# Diacetyl reductase [(S)-acetoin forming] (SAUSA300_0129) in Staphylococcus aureus

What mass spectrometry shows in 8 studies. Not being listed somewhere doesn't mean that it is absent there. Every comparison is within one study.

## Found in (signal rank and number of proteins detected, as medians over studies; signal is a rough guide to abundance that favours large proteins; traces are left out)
- cultured cells: rank 340 of 1400 (7 studies, 100 to 620)

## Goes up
- secreted proteins (TCA-precipitated culture supernatant) of Staphylococcus aureus USA300 LAC grown in TSB for 15 h | xdrA mutant vs wild type, stationary phase (15 h) | 1.7-fold (n=3)
- Staphylococcus aureus USA300 LAC wild-type cells grown in TSB | 500 µM 2,2-dipyridyl (6 h) vs untreated | 1.7-fold (n=3)
- Staphylococcus aureus USA300 Lac (JE2) cells | 6 µM L15 (5 h) vs DMSO | 2.3-fold (n=4)
- cells of Staphylococcus aureus USA300 LAC grown in TSB | 6 h vs 3 h of growth | 3.4-fold (n=4)
- cells of Staphylococcus aureus USA300 LAC grown in TSB | 16 h vs 3 h of growth | 6.5-fold (n=4)
- secreted proteins from Staphylococcus aureus USA300 LAC cultures grown in TSB | 16 h vs 3 h of growth | 6.4-fold (n=4)
- Staphylococcus aureus JE2 (MRSA) cultures grown on agar | growth on bovine serum vs growth on BHI | 5.7-fold (n=5)
- Staphylococcus aureus JE2 (MRSA) cultures grown on agar | growth in milk vs growth on BHI | 3.7-fold (n=5)

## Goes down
- Staphylococcus aureus USA300 JE2 cultures in BHI broth | cefazolin (16 µg/mL) vs untreated | 3.9-fold (n=3)